Plasmodium falciparum PF3D7_0513200 RSE1/DDB1/CPSF1 C-terminal domain-containing protein

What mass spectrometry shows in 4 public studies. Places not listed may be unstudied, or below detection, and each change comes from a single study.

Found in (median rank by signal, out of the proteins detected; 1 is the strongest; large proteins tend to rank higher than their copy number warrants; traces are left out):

cultured cells  no. 1800 of 3800 (2 studies, 1600 to 2100)
asexual blood stage (Plasmodium falciparum with Homo sapiens)  no. 2700 of 5900 (1 study)
gametocytes  no. 2500 of 4300 (1 study)

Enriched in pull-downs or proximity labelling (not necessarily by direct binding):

streptavidin pull-downs from schizont-stage Plasmodium falciparum NF54 parasites cultured in human erythrocytes; PfSAMS-GFP-BirA pull-down vs wild-type NF54 control pull-down: quantified only in PfSAMS BioID (n=3)